Title: grpE (nucleotide exchange factor GrpE), Vibrio parahaemolyticus

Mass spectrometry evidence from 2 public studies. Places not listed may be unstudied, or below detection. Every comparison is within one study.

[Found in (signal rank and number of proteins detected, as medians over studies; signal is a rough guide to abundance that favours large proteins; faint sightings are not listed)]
* cultured cells: rank 41 of 2200 (1 study)
* biofilm: rank 71 of 1600 (1 study)

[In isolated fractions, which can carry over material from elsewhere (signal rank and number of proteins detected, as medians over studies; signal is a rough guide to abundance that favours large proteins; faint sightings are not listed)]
* cultured cells, culture medium: rank 120 of 1200 (1 study)